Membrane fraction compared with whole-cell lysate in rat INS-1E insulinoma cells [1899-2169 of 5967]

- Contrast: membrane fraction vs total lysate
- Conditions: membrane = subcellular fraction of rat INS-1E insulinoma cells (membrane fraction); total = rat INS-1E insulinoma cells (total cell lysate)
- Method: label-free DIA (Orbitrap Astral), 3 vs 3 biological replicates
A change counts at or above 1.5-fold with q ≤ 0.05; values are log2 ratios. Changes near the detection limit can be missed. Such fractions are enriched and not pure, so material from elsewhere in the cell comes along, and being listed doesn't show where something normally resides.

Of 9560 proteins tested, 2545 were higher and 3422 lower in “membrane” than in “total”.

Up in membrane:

| Gene | Accession | Log2 fold change | Consistent replicates |
| --- | --- | --- | --- |
| Tm9sf4 | Q4KLL4 | +1.1 | 3/3 |
| Lrpprc | Q5SGE0 | +1.1 | 3/3 |
| Emc3 | Q5U2V8 | +1.1 | 3/3 |
| Entpd6 | Q9ER31 | +1.1 | 3/3 |
| Lpcat2 | A0ABK0LFE3 | +1.1 | 3/3 |
| Gpam | A0A0G2JV22 | +1.1 | 3/3 |
| Ppib | P24368 | +1.1 | 3/3 |
| Serac1 | A0A8I6B543 | +1.1 | 3/3 |
| Med14 | A0A1W2Q643 | +1.1 | 3/3 |
| Cln8 | Q6AYM9 | +1.1 | 3/3 |
| Tmem63c | D3ZNF5 | +1.1 | 3/3 |
| Spty2d1 | A0A8I6AF29 | +1.1 | 3/3 |
| Bod1l1 | M0RC54 | +1.1 | 3/3 |
| Nfia | A0A8I6AR84 | +1.1 | 3/3 |
| Kifc1 | Q5XI63 | +1.1 | 3/3 |
| Mrpl16 | Q5M818 | +1.1 | 3/3 |
| Adipor1 | G3V6I6 | +1.1 | 3/3 |
| Txndc11 | B2RYB1 | +1.1 | 3/3 |
| Sfxn3 | A0A8I5ZKG3 | +1.1 | 3/3 |
| Ncoa6 | A0A8I6AHU2 | +1.1 | 3/3 |
| Slc35e1 | P0C6B1 | +1.1 | 3/3 |
| AABR07043897.1 | A0ABK0LQK5 | +1.1 | 3/3 |
| Rdh11 | A0A8I6G5Z7 | +1.1 | 3/3 |
| Galnt9 | A0A0G2K4G1 | +1.1 | 2/2 |
| Atp5mg | Q6PDU7 | +1.1 | 3/3 |
| Bri3bp | A0A8I6AHD0 | +1.1 | 3/3 |
| Abca5 | Q8CF82 | +1.1 | 3/3 |
| Ndfip2 | A0A8I6G338 | +1.1 | 2/2 |
| Sdhb | P21913 | +1.1 | 3/3 |
| Ns5atp4 | Q4KMA3 | +1.1 | 3/3 |
| Acad11 | B3DMA2 | +1.1 | 3/3 |
| Reep3 | D4A0H1 | +1.1 | 3/3 |
| Pycr1 | A0A8I6AII4 | +1.1 | 3/3 |
| Dlat | P08461 | +1.1 | 3/3 |
| Cxxc1 | F7EKZ5 | +1.1 | 3/3 |
| Ncapg2 | A0ABK0LYU6 | +1.1 | 3/3 |
| Ttc17 | B5DEL3 | +1.1 | 3/3 |
| Amfr | A0A0G2K437 | +1.1 | 3/3 |
| C20h6orf136 | A0ABK0LCS5 | +1.1 | 3/3 |
| Rnf185 | Q568Y3 | +1.1 | 3/3 |
| Ptprn2 | Q63475 | +1.1 | 3/3 |
| Gfm1 | Q07803 | +1.1 | 3/3 |
| Rab36 | A0ABK0L3X9 | +1.1 | 3/3 |
| Ccnc | A0A8I5ZM04 | +1.1 | 3/3 |
| Pcdha6 | Q767I6 | +1.1 | 3/3 |
| Acsl4 | O35547 | +1.1 | 3/3 |
| Tbrg4 | Q5M9G9 | +1.1 | 3/3 |
| Kin | D3ZRI6 | +1.1 | 3/3 |
| Ncln | Q5XIA1 | +1.1 | 3/3 |
| Vps26c | A0A8I6A9V7 | +1.1 | 3/3 |
| St7 | Q2IBD0 | +1.1 | 3/3 |
| Coq6 | Q68FU7 | +1.1 | 3/3 |
| Pex16 | A0A0G2JWT6 | +1.1 | 3/3 |
| Letmd1 | B0K026 | +1.1 | 3/3 |
| Mybl2 | D3ZLC6 | +1.1 | 3/3 |
| Mrps18b | F6Q5K7 | +1.1 | 3/3 |
| Nkd2 | D4A182 | +1.1 | 2/2 |
| Whr1 | A0A8I5ZJ96 | +1.1 | 3/3 |
| Saraf | Q6AYN2 | +1.1 | 3/3 |
| Gabrb3 | A0ABK0KYR4 | +1.1 | 3/3 |
| Mgat1 | Q09325 | +1.1 | 3/3 |
| Pigk | A0ABK0LFI9 | +1.1 | 3/3 |
| Dap3 | F7EZZ0 | +1.1 | 3/3 |
| Mtif3 | A0A8I5ZWK9 | +1.1 | 3/3 |
| St6gal1 | P13721 | +1.1 | 3/3 |
| Slc25a10 | O89035 | +1.1 | 3/3 |
| Syt2 | P29101 | +1.1 | 3/3 |
| Slc41a2 | A0ABK0KXK2 | +1.1 | 3/3 |
| Acsl5 | O88813 | +1.1 | 3/3 |
| Ggcx | B5DEF3 | +1.1 | 3/3 |
| Phf14 | A0A0G2K7P2 | +1.1 | 3/3 |
| Fam133b | Q505I5 | +1.1 | 3/3 |
| Atp13a2 | F1MAA4 | +1.1 | 3/3 |
| Stt3b | A0ABK0L9F4 | +1.1 | 3/3 |
| Mthfd1l | B2GUZ3 | +1.1 | 3/3 |
| Kmt2d | A0A0G2JVD6 | +1.1 | 3/3 |
| Basp1 | A0ABK0LPS0 | +1.1 | 3/3 |
| Tmem59 | A0A8I6GKI3 | +1.1 | 3/3 |
| Ccdc134 | Q5M862 | +1.1 | 3/3 |
| Pgs1 | D4A5W8 | +1.1 | 3/3 |
| Topbp1 | A0A8I6GM39 | +1.1 | 3/3 |
| Bok | Q792S6 | +1.1 | 3/3 |
| Fuca2 | Q6AYS4 | +1.1 | 3/3 |
| Tmem39a | Q5U2V9 | +1.1 | 3/3 |
| Mettl17 | D3Z930 | +1.1 | 3/3 |
| Polg | Q9QYV8 | +1.1 | 3/3 |
| Ikbip | Q5EAJ6 | +1.1 | 3/3 |
| Brd2 | Q6MGA9 | +1.1 | 3/3 |
| Cnst | A0A8I5ZKG8 | +1.1 | 3/3 |
| Npm1 | P13084 | +1.0 | 3/3 |
| Phf8 | D4AD31 | +1.0 | 3/3 |
| Spns1 | Q2YDU8 | +1.0 | 3/3 |
| Mrpl46 | Q5RK00 | +1.0 | 3/3 |
| Dhrs13 | A0ABK0LED0 | +1.0 | 3/3 |
| Mlec | Q5FVQ4 | +1.0 | 3/3 |
| Uimc1 | Q5PQK4 | +1.0 | 3/3 |
| Acot9 | F7ETS0 | +1.0 | 3/3 |
| Lrp10 | F7F3K1 | +1.0 | 3/3 |
| Znf148 | Q62806 | +1.0 | 3/3 |
| Kdm5a | A0A096MJZ8 | +1.0 | 3/3 |
| Mrps17 | A0A1W2Q6D4 | +1.0 | 3/3 |
| Abca2 | Q9ESR9 | +1.0 | 3/3 |
| Slc5a6 | O70247 | +1.0 | 3/3 |
| Prelid3b | Q6P9U4 | +1.0 | 3/3 |
| Trmu | D3ZLU4 | +1.0 | 3/3 |
| Kgd4 | A0A8I6AK02 | +1.0 | 3/3 |
| Camk2b | F1LUE2 | +1.0 | 3/3 |
| Bltp2 | F1LSX1 | +1.0 | 3/3 |
| Kmt2c | A0A8I6A825 | +1.0 | 3/3 |
| Cxxc5 | Q5XIQ3 | +1.0 | 3/3 |
| Malsu1 | D3ZZ37 | +1.0 | 3/3 |
| Abhd16a | Q6MG55 | +1.0 | 3/3 |
| Mbtd1 | A0A8I5Y128 | +1.0 | 3/3 |
| Paqr3 | A6K658 | +1.0 | 3/3 |
| Wls | Q6P689 | +1.0 | 3/3 |
| Syt11 | O08835 | +1.0 | 3/3 |
| Ryr2 | B0LPN4 | +1.0 | 3/3 |
| Maco1 | Q4V7D3 | +1.0 | 3/3 |
| Fut11 | Q68FV3 | +1.0 | 3/3 |
| Mcph1 | D3ZJM7 | +1.0 | 3/3 |
| Sel1l | G3V9D3 | +1.0 | 3/3 |
| Fam76b | A0A8I6GG35 | +1.0 | 3/3 |
| Ddx28 | D4A7Q5 | +1.0 | 3/3 |
| Fdxr | P56522 | +1.0 | 3/3 |
| Dpy19l4 | A0ABK0LVN6 | +1.0 | 3/3 |
| Mrpl4 | D4A131 | +1.0 | 3/3 |
| Slc25a36 | D4ACN9 | +1.0 | 3/3 |
| Tmem128 | F7F918 | +1.0 | 3/3 |
| Znhit1 | D3ZNG9 | +1.0 | 3/3 |
| Spcs3 | Q568Z4 | +1.0 | 3/3 |
| Sv2a | Q02563 | +1.0 | 3/3 |
| Nsf | Q9QUL6 | +1.0 | 3/3 |
| Spg7 | Q7TT47 | +1.0 | 3/3 |
| Hdlbp | A6JR01 | +1.0 | 3/3 |
| Tmem53 | A0A8I5YBB7 | +1.0 | 3/3 |
| Tmem168 | Q5PQM0 | +1.0 | 3/3 |

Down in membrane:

| Symbol | Protein id | Log2 fold change | Consistent replicates |
| --- | --- | --- | --- |
| Arfgef2 | Q7TSU1 | -3.2 | 3/3 |
| Stk3 | A0ABK0LU43 | -3.2 | 3/3 |
| Sh3gl2 | O35179 | -3.2 | 3/3 |
| Nup35 | Q68FY1 | -3.2 | 3/3 |
| Crmp1 | A0A8I6A2Y7 | -3.1 | 3/3 |
| Malt1 | D4A980 | -3.1 | 2/2 |
| Deptor | A0A8I6AIZ7 | -3.1 | 3/3 |
| Zfp800 | A0A0G2JY61 | -3.1 | 3/3 |
| Cadps | A0A8I6AI45 | -3.1 | 3/3 |
| Map3k5 | D3ZZH6 | -3.1 | 3/3 |
| Klc4 | Q5PQM2 | -3.1 | 3/3 |
| Lmna | A0A0G2K3R2 | -3.1 | 3/3 |
| Ddah2 | Q6MG60 | -3.1 | 3/3 |
| Crbn | Q56AP7 | -3.1 | 3/3 |
| Usp15 | A0A0A0MY07 | -3.1 | 3/3 |
| Pkn1 | Q63433 | -3.1 | 3/3 |
| Pacs2 | A0A8I6A754 | -3.1 | 3/3 |
| Gopc | A0A8J8YNI6 | -3.1 | 3/3 |
| Chmp2a | A0A8I5ZY10 | -3.1 | 3/3 |
| Ctps2 | Q5U2N0 | -3.1 | 3/3 |
| Hdac4 | Q99P99 | -3.1 | 3/3 |
| Nxn | A0A8I6A4C2 | -3.1 | 3/3 |
| Maged2 | Q3B7U1 | -3.1 | 3/3 |
| Prps1 | P60892 | -3.1 | 3/3 |
| Sh3bp1 | D3ZFJ3 | -3.1 | 3/3 |
| Crybg3 | M0RDY6 | -3.1 | 3/3 |
| Psmd5 | G3V8G2 | -3.1 | 3/3 |
| Txnl1 | A0A0G2K737 | -3.1 | 3/3 |
| Carm1 | Q4AE70 | -3.1 | 3/3 |
| Appl2 | B4F779 | -3.1 | 3/3 |
| Pde4d | P14270 | -3.1 | 3/3 |
| Tsg101 | Q6IRE4 | -3.1 | 3/3 |
| Plcl1 | Q62688 | -3.1 | 2/2 |
| Usp40 | D3ZL95 | -3.1 | 3/3 |
| Mcmbp | B1H268 | -3.1 | 3/3 |
| Usp13 | D3ZDI9 | -3.1 | 3/3 |
| Trip10 | P97531 | -3.1 | 2/2 |
| Kif3b | A0ABK0LAF7 | -3.1 | 3/3 |
| LOC120102832 | A0A8I6ADB2 | -3.1 | 3/3 |
| Septin8 | A0A0G2K7G7 | -3.1 | 3/3 |
| Pak3 | Q62829 | -3.1 | 3/3 |
| Hace1 | D3ZBM7 | -3.1 | 3/3 |
| Akt1 | P47196 | -3.1 | 3/3 |
| Dpysl2 | A0A8I6ANE0 | -3.1 | 3/3 |
| Hspa4l | F7F2F3 | -3.1 | 3/3 |
| Phactr1 | A0A8I5XW51 | -3.1 | 3/3 |
| Lgalsl | B4F7A3 | -3.1 | 3/3 |
| Hectd1 | D3ZLS5 | -3.1 | 3/3 |
| Aasdhppt | B2RYJ4 | -3.1 | 3/3 |
| Kntc1 | A0A8I6G9X6 | -3.1 | 3/3 |
| Rad23b | Q4KMA2 | -3.1 | 3/3 |
| Ppp2r5d | F1MAA3 | -3.1 | 3/3 |
| Cyld | Q66H62 | -3.1 | 3/3 |
| Dera | F1M1H0 | -3.1 | 3/3 |
| Ripk1 | D3ZYL0 | -3.0 | 3/3 |
| Arap1 | A0A8I6AQA1 | -3.0 | 3/3 |
| Msto1 | D3ZMW3 | -3.0 | 3/3 |
| Odad4 | A0A0G2KAE9 | -3.0 | 3/3 |
| Nup214 | A0ABK0L6T4 | -3.0 | 3/3 |
| Pgghg | D3ZY02 | -3.0 | 3/3 |
| Cfl2 | M0RC65 | -3.0 | 3/3 |
| Mcts1 | Q4G009 | -3.0 | 3/3 |
| Ctdp1 | A0A0G2K0J7 | -3.0 | 3/3 |
| Smap2 | A0A8J8XM71 | -3.0 | 3/3 |
| Ehd1 | Q641Z6 | -3.0 | 3/3 |
| Rabep1 | O35550 | -3.0 | 3/3 |
| Pfdn4 | M0R5N4 | -3.0 | 3/3 |
| Rlig1 | A0A0G2K1U3 | -3.0 | 3/3 |
| Ecd | D3ZA55 | -3.0 | 3/3 |
| Cul3 | B5DF89 | -3.0 | 3/3 |
| Pfdn5 | F7FF81 | -3.0 | 3/3 |
| Paics | P51583 | -3.0 | 3/3 |
| Pfkm | Q52KS1 | -3.0 | 3/3 |
| Klhl14 | A0ABK0LWF4 | -3.0 | 2/2 |
| Qtrt1 | Q4QR99 | -3.0 | 3/3 |
| Cops7b | D3ZU52 | -3.0 | 3/3 |
| Ptges3 | P83868 | -3.0 | 3/3 |
| Anp32a | Q5PPH9 | -3.0 | 3/3 |
| Bhlha15 | A0A8L2QJ40 | -3.0 | 3/3 |
| Myh14 | A0ABK0M939 | -3.0 | 3/3 |
| Cc2d1b | Q5FVK6 | -3.0 | 3/3 |
| Dpysl4 | Q62951 | -3.0 | 3/3 |
| Ubqln2 | D4AA63 | -3.0 | 3/3 |
| Arf1 | P84079 | -3.0 | 3/3 |
| Fbxo7 | Q68FS3 | -3.0 | 3/3 |
| Klhl42 | D4A9Z3 | -3.0 | 2/2 |
| Tbpl1 | A0A8I6A122 | -3.0 | 2/2 |
| Pnma2 | D4A068 | -3.0 | 3/3 |
| Arpc5l | A1L108 | -3.0 | 3/3 |
| Gipc1 | A0A8I6ABP2 | -3.0 | 2/2 |
| Fermt2 | A0A8I5ZZ14 | -3.0 | 3/3 |
| Zzef1 | D3ZG78 | -3.0 | 3/3 |
| Gga3 | A0A0G2JV04 | -3.0 | 3/3 |
| Thumpd3 | A0A8I6A2Z6 | -3.0 | 3/3 |
| Ngef | Q5BKC9 | -3.0 | 3/3 |
| Ccdc88a | A0ABK0LW68 | -3.0 | 3/3 |
| Fra10ac1 | A0ABK0M0J9 | -3.0 | 3/3 |
| Mgmt | P24528 | -3.0 | 3/3 |
| Hpcal1 | P62749 | -3.0 | 3/3 |
| Ankrd44 | A0ABK0LG50 | -3.0 | 3/3 |
| Ankrd28 | A0A8I5Y6T8 | -3.0 | 3/3 |
| Eif5a2 | G3V7J7 | -3.0 | 3/3 |
| Dis3l2 | D3ZIL9 | -3.0 | 3/3 |
| Gch1 | P22288 | -3.0 | 3/3 |
| Ivns1abp | A0A0G2QC03 | -3.0 | 3/3 |
| Pfdn2 | B0BN18 | -3.0 | 3/3 |
| Rig1 | A0A8I6GKW7 | -3.0 | 3/3 |
| C1h19orf12 | D3ZWS2 | -3.0 | 3/3 |
| Xpo5 | A0A8I6AKL8 | -3.0 | 3/3 |
| Arfip2 | Q6AY65 | -3.0 | 3/3 |
| Rnf123 | D3ZXK7 | -3.0 | 3/3 |
| Hdac6 | D3ZVD8 | -3.0 | 3/3 |
| Phactr4 | A0A8I6AJP4 | -3.0 | 3/3 |
| Hsp90ab1 | P34058 | -3.0 | 3/3 |
| Kif11 | F1MAB8 | -3.0 | 3/3 |
| Srsf6 | G3V6S8 | -3.0 | 3/3 |
| Snx10 | F7FI04 | -3.0 | 2/2 |
| Ubr1 | D5MTG9 | -3.0 | 3/3 |
| Fkbpl | Q6MG81 | -3.0 | 2/2 |
| Ripk2 | G3V783 | -3.0 | 3/3 |
| Aamp | A0ABK0LYE5 | -3.0 | 3/3 |
| Map3k2 | F1M9D0 | -3.0 | 3/3 |
| Gcc1 | D3ZPA1 | -3.0 | 3/3 |
| Pank4 | G3V7T3 | -3.0 | 3/3 |
| Adprs | B0K017 | -3.0 | 3/3 |
| Usp24 | A0A8I6A2B7 | -3.0 | 3/3 |
| Rassf6 | Q4QR82 | -3.0 | 3/3 |
| Usp14 | F7EK08 | -2.9 | 3/3 |
| Ppp1r21 | F1LYZ8 | -2.9 | 3/3 |
| Ears2 | M0RAI4 | -2.9 | 3/3 |
| Fam114a1 | D4A777 | -2.9 | 3/3 |
| Zfand2b | Q4KLG9 | -2.9 | 3/3 |
| Agfg2 | A0A8I5ZV55 | -2.9 | 3/3 |
| Epg5 | A0A0G2JZ84 | -2.9 | 3/3 |
| Aspscr1 | A0A8I5ZMJ8 | -2.9 | 3/3 |